Mettl5 rRNA N(6)-adenosine-methyltransferase METTL5, Mus musculus [Q8K1A0]

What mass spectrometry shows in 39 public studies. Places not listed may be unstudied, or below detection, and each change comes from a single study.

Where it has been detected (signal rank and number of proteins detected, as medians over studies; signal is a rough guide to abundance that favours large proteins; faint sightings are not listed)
• pluripotent stem cells | no. 3100 of 7000 (1 study)
• spinal cord stem cell cultures | no. 3300 of 7700 (1 study)
• embryonic stem cells | no. 3300 of 6400 (9 studies, middle half 2200 to 4100)
• embryonic fibroblasts | no. 4100 of 8800 (1 study)
• CD8+ T cells | no. 3800 of 7400 (4 studies, 3200 to 5000)
• liver | no. 3800 of 6700 (2 studies, 3100 to 4500)
• neuroblastoma tumor | no. 4300 of 8200 (2 studies, 3800 to 4700)
• IMG microglial cells | no. 4300 of 8100 (1 study)
• BV-2 cells | no. 4500 of 8100 (1 study)
• CGR8 cells | no. 4000 of 6000 (1 study)
• posterior presomitic mesoderm | no. 4800 of 7800 (1 study)
• somites | no. 4900 of 7800 (1 study)
• anterior presomitic mesoderm | no. 5000 of 7800 (1 study)
• retina | no. 4900 of 7300 (1 study)
• testis | no. 5600 of 9500 (2 studies, 5200 to 6000)

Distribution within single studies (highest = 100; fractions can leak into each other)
• fractions of neural stem cells: cytosol 100, whole 55

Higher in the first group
• activated vs naive [primary B cells from mouse lymph nodes]: quantified only in Activated control (n=3)
• LPS and IL-4 (24 h) vs naive [CD19+ B cells sorted from lymph nodes of adult C57BL/6 mice]: quantified only in LPS + IL-4 (n=3)
• anti-IgM + anti-CD40 (40 h) vs naive [B cells purified from lymph nodes of adult C57BL/6 mice]: quantified only in IgM + CD40 (n=3)
• anti-IgM + anti-CD40 + IL-4 (40 h) vs naive [B cells purified from lymph nodes of adult C57BL/6 mice]: quantified only in IgM + CD40 + IL-4 (n=3)
• anti-IgM + IL-4 (40 h) vs naive [B cells purified from lymph nodes of adult C57BL/6 mice]: quantified only in IgM + IL-4 (n=3)
• CD3/CD28 activation for 24 h vs non-stimulated, empty vector [primary CD4+ T cells from mice transduced with an empty vector]: 1.8-fold (n=4)
• CD3/CD28 activation for 48 h vs non-stimulated, empty vector [primary CD4+ T cells from mice transduced with an empty vector]: 1.8-fold (n=4)
• CD3/CD28 stimulation for 48 h vs not stimulated, Foxk1 knockout [CD8+ T cells from wild-type mice]: 5.3-fold (n=4)
• voluntary wheel running vs sedentary, female mice at ZT16 [quadriceps muscle of young mice]: 11-fold (n=3)
• zygotene vs leptotene spermatocytes [sorted male germ cells from mouse testis]: 1.8-fold (n=3)

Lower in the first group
• MYCi361 vs untreated, both activated [primary B cells from mouse lymph nodes]: 1.6-fold (n=3)
• CYLD-deficient vs wild-type, day 3 of reprogramming [mouse embryonic fibroblasts and early iPSC colonies during reprogramming with Yamanaka factors]: 4.5-fold (n=3)
• CYLD-deficient vs wild-type, day 4 of reprogramming [mouse embryonic fibroblasts and early iPSC colonies during reprogramming with Yamanaka factors]: 2.5-fold (n=3)
• epiblast-like stem cells (72 h) vs 2iL ground state [mouse E14Tg2a embryonic stem cells]: 1.6-fold (n=3)
• 72 h vs 0 h [mouse embryonic stem cell-derived gastruloids]: 1.6-fold (n=3)
• 96 h vs 0 h [mouse embryonic stem cell-derived gastruloids]: 1.5-fold (n=3)
• 48 h vs 0 h [mouse embryonic stem cell-derived gastruloids]: 1.6-fold (n=3)
• CDAHFD vs regular chow [liver of mice]: 2.6-fold (n=6)
• hepatocyte Tsc1 knockout with RagA GTP vs wild type [livers of adult female mice after 24 h fasting]: 1.5-fold (n=4)
• Ndufs4 knockout vs non-targeting control [allograft tumors of mouse melanoma cells grown in C57BL/6 mice]: 1.5-fold (n=4)
• CAG-TFAM overexpression vs control [skeletal muscle of C57BL/6N mice]: 2.4-fold (n=4)
• early pachytene vs zygotene spermatocytes [sorted male germ cells from mouse testis]: 1.8-fold (n=3)

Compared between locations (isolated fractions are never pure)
• nucleus vs whole cell input [mouse neural stem cells]: quantified only in whole cell input (n=4)
• nucleus vs cytosol [mouse neural stem cells]: quantified only in cytosol (n=4)